# Uncharacterized WD repeat-containing protein C824.04 (SPAC824.04), Schizosaccharomyces pombe

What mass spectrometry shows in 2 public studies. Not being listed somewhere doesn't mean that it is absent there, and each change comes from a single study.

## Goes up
- Schizosaccharomyces pombe whole-cell lysates; phosphate-free medium for 4 h vs before starvation: 1.5x
- Schizosaccharomyces pombe whole-cell lysates; phosphate-free medium for 8 h vs before starvation: 1.7x
- Schizosaccharomyces pombe whole-cell lysates; phosphate-free medium for 12 h vs before starvation: 1.6x
- Schizosaccharomyces pombe whole-cell lysates; phosphate-free medium for 24 h vs before starvation: 1.9x
- culture medium of Schizosaccharomyces pombe cells grown in defined synthetic medium for 12 h; phosphate starvation for 12 h vs phosphate-replete medium: 4.6x (n=3)